## I79_006016 – C-4 methylsterol oxidase, Cricetulus griseus [G3H6P9]

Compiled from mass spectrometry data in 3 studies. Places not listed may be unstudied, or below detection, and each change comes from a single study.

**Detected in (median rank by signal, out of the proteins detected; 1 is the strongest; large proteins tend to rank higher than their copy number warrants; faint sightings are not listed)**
- CHO-K1GS cells; no. 400 of 4700 (1 study)
- CHO-K1 cells; no. 2600 of 4400 (3 studies, 1900 to 3300)

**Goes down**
- stationary phase (168 h) vs exponential growth phase (96 h) — non-antibody-producing CHO-K1GS cells grown in shake-flask culture — 3.1-fold (n=4)